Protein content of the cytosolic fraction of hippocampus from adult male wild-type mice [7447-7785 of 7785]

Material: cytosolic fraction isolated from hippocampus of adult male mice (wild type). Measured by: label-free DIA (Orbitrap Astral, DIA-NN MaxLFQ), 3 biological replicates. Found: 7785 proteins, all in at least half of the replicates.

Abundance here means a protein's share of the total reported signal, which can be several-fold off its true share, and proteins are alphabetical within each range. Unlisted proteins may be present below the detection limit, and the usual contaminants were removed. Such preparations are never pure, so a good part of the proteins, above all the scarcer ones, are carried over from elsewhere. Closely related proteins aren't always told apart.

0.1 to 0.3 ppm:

| Gene | Description |
| --- | --- |
| Abcb1a | ATP-dependent translocase ABCB1 |
| Adat3 | Probable inactive tRNA-specific adenosine deaminase-like protein 3 |
| Alg3 | Dol-P-Man:Man(5)GlcNAc(2)-PP-Dol alpha-1,3-mannosyltransferase |
| Alkbh7 | Alpha-ketoglutarate-dependent dioxygenase alkB homolog 7, mitochondrial |
| B4galt3 | Beta-1,4-galactosyltransferase 3 |
| Bcl2 | Apoptosis regulator Bcl-2 |
| Bud23 | 18S rRNA (guanine-N(7))-methyltransferase |
| C1qtnf5 | Complement C1q tumor necrosis factor-related protein 5 |
| Casp7 | Caspase-7 |
| Casp8 | Caspase-8 |
| Chpt1 | Cholinephosphotransferase 1 |
| Crcp | DNA-directed RNA polymerase III subunit RPC9 |
| Cys1 | Cystin-1 |
| Dclk3 | Serine/threonine-protein kinase DCLK3 |
| Emc9 | ER membrane protein complex subunit 9 |
| F12 | Coagulation factor XII |
| Fads6 | Fatty acid desaturase 6 |
| Fcgr2 | Low affinity immunoglobulin gamma Fc region receptor II |
| Fhl3 | Four and a half LIM domains protein 3 |
| Fmo5 | Flavin-containing monooxygenase 5 |
| Gabpb1 | GA-binding protein subunit beta-1 |
| Gbp5 | Guanylate-binding protein 5 |
| Gorab | RAB6-interacting golgin |
| Gpn3 | GPN-loop GTPase 3 |
| Gsdmd | Gasdermin-D |
| Idnk | Probable gluconokinase |
| Insyn2a | Inhibitory synaptic factor 2A |
| Klhdc10 | Kelch domain-containing protein 10 |
| Ldb3 | LIM domain-binding protein 3 |
| Lrrn2 |  |
| Lsp1 | Lymphocyte-specific protein 1 |
| Mb | Myoglobin |
| Med1 | Mediator of RNA polymerase II transcription subunit 1 |
| Mettl6 | tRNA N(3)-cytidine methyltransferase METTL6 |
| Mfsd3 | Major facilitator superfamily domain-containing protein 3 |
| Mov10 | Putative helicase MOV-10 |
| Mpnd | MPN domain-containing protein |
| Mrc2 | C-type mannose receptor 2 |
| Mthfr | Methylenetetrahydrofolate reductase (NADPH) |
| Nfya | Nuclear transcription factor Y subunit alpha |
| Nsmce3 | Non-structural maintenance of chromosomes element 3 homolog |
| Pcdhb14 | Protocadherin beta-14 |
| Peli2 | E3 ubiquitin-protein ligase pellino homolog 2 |
| Per1 | Period circadian protein homolog 1 |
| Pigl | N-acetylglucosaminyl-phosphatidylinositol de-N-acetylase |
| Pik3cg | Phosphatidylinositol 4,5-bisphosphate 3-kinase catalytic subunit gamma isoform |
| Pkia | cAMP-dependent protein kinase inhibitor alpha |
| Polb | DNA polymerase beta |
| Prkdc | DNA-dependent protein kinase catalytic subunit |
| Ptpro | Receptor-type tyrosine-protein phosphatase O |
| Rab40b | Ras-related protein Rab-40B |
| Rdh10 | Retinol dehydrogenase 10 |
| Reep6 | Receptor expression-enhancing protein 6 |
| Rfc4 | Replication factor C subunit 4 |
| Ripk2 | Receptor-interacting serine/threonine-protein kinase 2 |
| Rnasel | 2-5A-dependent ribonuclease |
| Rpgrip1l | Protein fantom |
| Sde2 | Splicing regulator SDE2 |
| Senp2 | Sentrin-specific protease 2 |
| Skt | Sickle tail protein |
| Slc35f3 | Solute carrier family 35 member F3 |
| Slc6a5 | Sodium- and chloride-dependent glycine transporter 2 |
| Spg11 | Spatacsin |
| Taf9b | Transcription initiation factor TFIID subunit 9B |
| Tbc1d2b | TBC1 domain family member 2B |
| Terf2ip | Telomeric repeat-binding factor 2-interacting protein 1 |
| Tmem151b | Transmembrane protein 151B |
| Tmem51 | Transmembrane protein 51 |
| Trim47 | E3 ubiquitin-protein ligase TRIM47 |
| Utp25 | U3 small nucleolar RNA-associated protein 25 homolog |
| Vps13b | Intermembrane lipid transfer protein VPS13B |
| Vrk1 | Serine/threonine-protein kinase VRK1 |
| Vrk3 | Serine/threonine-protein kinase VRK3 |
| Vstm2l | V-set and transmembrane domain-containing protein 2-like protein |
| Yeats4 | YEATS domain-containing protein 4 |
| Zbtb47 |  |
| Zc3h7a |  |
| Zc3hav1 | Zinc finger CCCH-type antiviral protein 1 |
| Zdhhc18 | Palmitoyltransferase ZDHHC18 |
| Zfp869 |  |
| Zhx3 | Zinc fingers and homeoboxes protein 3 |
| Znf511 | Zinc finger protein 511 |

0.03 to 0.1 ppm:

| Gene | Name |
| --- | --- |
| Abi3bp |  |
| Akirin2 | Akirin-2 |
| Amd1/Amd2 | S-adenosylmethionine decarboxylase proenzyme 1 |
| Ar | Androgen receptor |
| Arl4c | ADP-ribosylation factor-like protein 4C |
| Asf1a | Histone chaperone ASF1A |
| Atf7ip | Activating transcription factor 7-interacting protein 1 |
| Atp12a | Potassium-transporting ATPase alpha chain 2 |
| Aven | Cell death regulator Aven |
| B3galt1 | Beta-1,3-galactosyltransferase 1 |
| B3gat1 | Galactosylgalactosylxylosylprotein 3-beta-glucuronosyltransferase 1 |
| Baiap2l1 | BAR/IMD domain-containing adapter protein 2-like 1 |
| Bap1 | Ubiquitin carboxyl-terminal hydrolase BAP1 |
| Bivm | Basic immunoglobulin-like variable motif-containing protein |
| Blnk | B-cell linker protein |
| Bptf |  |
| Brix1 | Ribosome biogenesis protein BRX1 homolog |
| Castor1 | Cytosolic arginine sensor for mTORC1 subunit 1 |
| Ccdc28b | Coiled-coil domain-containing protein 28B |
| Ccndbp1 | Cyclin-D1-binding protein 1 |
| Cd99l2 | CD99 antigen-like protein 2 |
| Cdkn2d | Cyclin-dependent kinase 4 inhibitor D |
| Cep104 | Centrosomal protein of 104 kDa |
| Cep68 | Centrosomal protein of 68 kDa |
| Cfi | Complement factor I |
| Chd8 | Chromodomain-helicase-DNA-binding protein 8 |
| Cibar1 | CBY1-interacting BAR domain-containing protein 1 |
| Ciz1 |  |
| Clk2 | Dual specificity protein kinase CLK2 |
| Cntn5 | Contactin-5 |
| CSN1S2 |  |
| Ddx4 | ATP-dependent RNA helicase DDX4 |
| Ddx49 | Probable ATP-dependent RNA helicase DDX49 |
| Ddx59 | Probable ATP-dependent RNA helicase DDX59 |
| Dera | Deoxyribose-phosphate aldolase |
| Dgcr6 | Protein DGCR6 |
| Dhx40 | Probable ATP-dependent RNA helicase DHX40 |
| Dync2i1 | Cytoplasmic dynein 2 intermediate chain 1 |
| Ece2/Eef1akmt4-Ece2 | Endothelin-converting enzyme 2 |
| Efcab14 | EF-hand calcium-binding domain-containing protein 14 |
| Egr3 | Early growth response protein 3 |
| Ercc5 | DNA excision repair protein ERCC-5 |
| Faap100 | Fanconi anemia core complex-associated protein 100 |
| Fam168b | Myelin-associated neurite-outgrowth inhibitor |
| Fam76a | Protein FAM76A |
| Foxj2 | Forkhead box protein J2 |
| Fstl4 | Follistatin-related protein 4 |
| Gatad2a | Transcriptional repressor p66 alpha |
| Gch1 | GTP cyclohydrolase 1 |
| Ggnbp2 | Gametogenetin-binding protein 2 |
| Gpn2 | GPN-loop GTPase 2 |
| Gramd2b | GRAM domain-containing protein 2B |
| Hcfc2 | Host cell factor 2 |
| Helb | DNA helicase B |
| Hps6 | BLOC-2 complex member HPS6 |
| Hs6st1 | Heparan-sulfate 6-O-sulfotransferase 1 |
| Icam1 | Intercellular adhesion molecule 1 |
| Ift20 | Intraflagellar transport protein 20 homolog |
| Ints8 | Integrator complex subunit 8 |
| Iqcj-Schip1/Schip1 | IQCJ-SCHIP1 readthrough transcript protein |
| Jpt1 | Jupiter microtubule associated homolog 1 |
| Kctd12b |  |
| Kctd14 |  |
| Klf13 | Krueppel-like factor 13 |
| Klf16 | Krueppel-like factor 16 |
| Klhl14 | Kelch-like protein 14 |
| Klhl23 | Kelch-like protein 23 |
| Llgl2 | LLGL scribble cell polarity complex component 2 |
| Lpl | Lipoprotein lipase |
| Lyrm1 | LYR motif-containing protein 1 |
| Marf1 | Meiosis regulator and mRNA stability factor 1 |
| Mcl1 | Induced myeloid leukemia cell differentiation protein Mcl-1 homolog |
| Med16 | Mediator of RNA polymerase II transcription subunit 16 |
| Med27 | Mediator of RNA polymerase II transcription subunit 27 |
| Med6 | Mediator of RNA polymerase II transcription subunit 6 |
| Meis2 | Homeobox protein Meis2 |
| Metap1d | Methionine aminopeptidase 1D, mitochondrial |
| Mfap1a/Mfap1b | Microfibrillar-associated protein 1A |
| Mfsd2a | Sodium-dependent lysophosphatidylcholine symporter 1 |
| Mier1 | Mesoderm induction early response protein 1 |
| Mitd1 | MIT domain-containing protein 1 |
| Morc2a | ATPase MORC2A |
| Msl1 | Male-specific lethal 1 homolog |
| Mtrr | Methionine synthase reductase |
| Myo10 | Unconventional myosin-X |
| Narf | Nuclear prelamin A recognition factor |
| Nbr1 | Next to BRCA1 gene 1 protein |
| Ncf2 | Neutrophil cytosol factor 2 |
| Nfkbia | NF-kappa-B inhibitor alpha |
| Ngfr | Tumor necrosis factor receptor superfamily member 16 |
| Nifk | MKI67 FHA domain-interacting nucleolar phosphoprotein |
| Nr2f1 | COUP transcription factor 1 |
| Nup35 | Nucleoporin NUP35 |
| Nvl | Nuclear valosin-containing protein-like |
| Olig1 | Oligodendrocyte transcription factor 1 |
| Orc4 | Origin recognition complex subunit 4 |
| Osbpl5 | Oxysterol-binding protein-related protein 5 |
| Otud5 | OTU domain-containing protein 5 |
| Pawr | PRKC apoptosis WT1 regulator protein |
| Paxx | Protein PAXX |
| Pdlim3 | PDZ and LIM domain protein 3 |
| Pik3ip1 | Phosphoinositide-3-kinase-interacting protein 1 |
| Pla2g4a | Cytosolic phospholipase A2 |
| Plk2 | Serine/threonine-protein kinase PLK2 |
| Pm20d1 | N-fatty-acyl-amino acid synthase/hydrolase PM20D1 |
| Pnma8c |  |
| Pomp | Proteasome maturation protein |
| Pot1 | Protection of telomeres protein 1 |
| Ppp2r3a |  |
| Pus3 | tRNA pseudouridine(38/39) synthase |
| Pxdn | Peroxidasin homolog |
| Rab43 | Ras-related protein Rab-43 |
| Rab5if | GEL complex subunit OPTI |
| Rac2 | Ras-related C3 botulinum toxin substrate 2 |
| Rad54l2 | Helicase ARIP4 |
| Rai1 | Retinoic acid-induced protein 1 |
| Rbm11 | Splicing regulator RBM11 |
| Rbm19 | Probable RNA-binding protein 19 |
| Rbm24 | RNA-binding protein 24 |
| Rbm45 | RNA-binding protein 45 |
| Retsat | All-trans-retinol 13,14-reductase |
| Rfc1 | Replication factor C subunit 1 |
| Rfc3 | Replication factor C subunit 3 |
| Rnd2 | Rho-related GTP-binding protein RhoN |
| Rnf5 | E3 ubiquitin-protein ligase RNF5 |
| Rsph1 | Radial spoke head 1 homolog |
| Rwdd3 | RWD domain-containing protein 3 |
| Rybp | RING1 and YY1-binding protein |
| Samd10 | Sterile alpha motif domain-containing protein 10 |
| Scaf1 | Splicing factor, arginine/serine-rich 19 |
| Sec14l4 | SEC14-like protein 4 |
| Secisbp2 | Selenocysteine insertion sequence-binding protein 2 |
| Sema6a | Semaphorin-6A |
| Senp6 | Sentrin-specific protease 6 |
| Sh3bp5 | SH3 domain-binding protein 5 |
| Sh3d19 | SH3 domain-containing protein 19 |
| Sh3yl1 | SH3 domain-containing YSC84-like protein 1 |
| Slc17a8 | Vesicular glutamate transporter 3 |
| Slc22a8 | Organic anion transporter 3 |
| Slco1a4 | Solute carrier organic anion transporter family member 1A4 |
| Smarca1 | SWI/SNF-related matrix-associated actin-dependent regulator of chromatin subfamily A member 1 |
| Sobp | Sine oculis-binding protein homolog |
| Stard13 | StAR-related lipid transfer protein 13 |
| Steap2 | Metalloreductase STEAP2 |
| Ston1 | Stonin-1 |
| Surf6 | Surfeit locus protein 6 |
| Syt16 | Synaptotagmin-16 |
| Tango6 | Transport and Golgi organization protein 6 homolog |
| Tarbp2 | RISC-loading complex subunit TARBP2 |
| Tepsin | AP-4 complex accessory subunit Tepsin |
| Tfdp1 | Transcription factor Dp-1 |
| Tgfbi | Transforming growth factor-beta-induced protein ig-h3 |
| Timp3 | Metalloproteinase inhibitor 3 |
| Tmem59 | Transmembrane protein 59 |
| Tns2 | Tensin-2 |
| Tpbgl | Trophoblast glycoprotein-like |
| Tprn | Taperin |
| Ttpa | Alpha-tocopherol transfer protein |
| Ufsp1 | Ufm1-specific protease 1 |
| Unc93b1 | Protein unc-93 homolog B1 |
| Usp16 | Ubiquitin carboxyl-terminal hydrolase 16 |
| Utp23 | rRNA-processing protein UTP23 homolog |
| Uxt | Protein UXT |
| Vav2 | Guanine nucleotide exchange factor VAV2 |
| Vill | Villin-like protein |
| Yae1d1 |  |
| Yipf2 | Protein YIPF2 |
| Zbtb7a | Zinc finger and BTB domain-containing protein 7A |
| Zcchc14 | Zinc finger CCHC domain-containing protein 14 |
| Zfp346 |  |
| Zfp512b | Zinc finger protein 512B |
| Zmynd8 |  |

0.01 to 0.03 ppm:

| Gene | Name |
| --- | --- |
| Aatf | Protein AATF |
| Abcd4 | Lysosomal cobalamin transporter ABCD4 |
| Aggf1 | Angiogenic factor with G patch and FHA domains 1 |
| Aptx | Aprataxin |
| Cabin1 |  |
| Cactin | Splicing factor Cactin |
| Ccnd2 | G1/S-specific cyclin-D2 |
| Cdin1 | CDAN1-interacting nuclease 1 |
| Cdk12 | Cyclin-dependent kinase 12 |
| Cfap74 | Cilia- and flagella-associated protein 74 |
| Cgn | Cingulin |
| Col18a1 | Collagen alpha-1(XVIII) chain |
| Ddx56 | Probable ATP-dependent RNA helicase DDX56 |
| Dock6 | Dedicator of cytokinesis protein 6 |
| E2f4 | Transcription factor E2F4 |
| Eapp | E2F-associated phosphoprotein |
| Emsy | BRCA2-interacting transcriptional repressor EMSY |
| Fbxl8 | F-box/LRR-repeat protein 8 |
| Fkbp14 | Peptidyl-prolyl cis-trans isomerase FKBP14 |
| Fnbp4 | Formin-binding protein 4 |
| Fv4 | Retrovirus-related Env polyprotein from Fv-4 locus |
| Gipc3 | PDZ domain-containing protein GIPC3 |
| Gprasp3 | G protein-coupled receptor associated sorting protein 3 |
| Intu | Protein inturned |
| Kmt2d | Histone-lysine N-methyltransferase 2D |
| Lig4 | DNA ligase 4 |
| Mbd2 | Methyl-CpG-binding domain protein 2 |
| Mcm4 | DNA replication licensing factor MCM4 |
| Med11 | Mediator of RNA polymerase II transcription subunit 11 |
| Med15 | Mediator of RNA polymerase II transcription subunit 15 |
| Med17 | Mediator of RNA polymerase II transcription subunit 17 |
| Mlx | Max-like protein X |
| Myo9b | Unconventional myosin-IXb |
| Nav2 |  |
| Npr3 | Atrial natriuretic peptide receptor 3 |
| Ntn3 | Netrin-3 |
| Nxt2 | NTF2-related export protein 2 |
| Otud1 | OTU domain-containing protein 1 |
| Pde3a | cGMP-inhibited 3',5'-cyclic phosphodiesterase 3A |
| Pik3c2b |  |
| Plekhh1 | Pleckstrin homology domain-containing family H member 1 |
| Pnma8a | Paraneoplastic antigen-like protein 8A |
| Qprt | Nicotinate-nucleotide pyrophosphorylase [carboxylating] |
| R3hcc1l | Coiled-coil domain-containing protein R3HCC1L |
| Rasip1 | Ras-interacting protein 1 |
| Rasl11b | Ras-like protein family member 11B |
| Rbm33 | RNA-binding protein 33 |
| Rfx5 | DNA-binding protein Rfx5 |
| Rgl3 | Ral guanine nucleotide dissociation stimulator-like 3 |
| Rnf39 |  |
| Ror1 | Inactive tyrosine-protein kinase transmembrane receptor ROR1 |
| Rrs1 | Ribosome biogenesis regulatory protein homolog |
| Saysd1 | SAYSvFN domain-containing protein 1 |
| Shq1 | Protein SHQ1 homolog |
| Slc16a8 | Monocarboxylate transporter 3 |
| Smox | Spermine oxidase |
| Tcf20 | Transcription factor 20 |
| Thoc5 | THO complex subunit 5 homolog |
| Tma16 | Translation machinery-associated protein 16 |
| Tnrc6a | Trinucleotide repeat-containing gene 6A protein |
| Trerf1 | Transcriptional-regulating factor 1 |
| Trim24 | Transcription intermediary factor 1-alpha |
| Trim26 | Tripartite motif-containing protein 26 |
| Ube2j2 | Ubiquitin-conjugating enzyme E2 J2 |
| Yju2 | Splicing factor YJU2 |
| Zfpm1 | Zinc finger protein ZFPM1 |
| Zmat3 | Zinc finger matrin-type protein 3 |
| Znf316 | Zinc finger protein 316 |
| Znf346 | Zinc finger protein 346 |
| Znf385b | Zinc finger protein 385B |
| Znf704 | Zinc finger protein 704 |

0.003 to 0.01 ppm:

| Symbol | Protein |
| --- | --- |
| Acox2 | Peroxisomal acyl-coenzyme A oxidase 2 |
| Actr5 | Actin-related protein 5 |
| Fbxo46 | F-box only protein 46 |
| Gnl2 | Nucleolar GTP-binding protein 2 |
| Mt1 | Metallothionein-1 |
| Nop9 | Nucleolar protein 9 |
| Orc5 | Origin recognition complex subunit 5 |
| Parp3 | Protein mono-ADP-ribosyltransferase PARP3 |
| Paxip1 | PAX-interacting protein 1 |
| Rad9a | Cell cycle checkpoint control protein RAD9A |
| Rfxap | Regulatory factor X-associated protein |
| Snip1 | Smad nuclear-interacting protein 1 |
| Tbl3 | Transducin beta-like protein 3 |
| Zfp612 |  |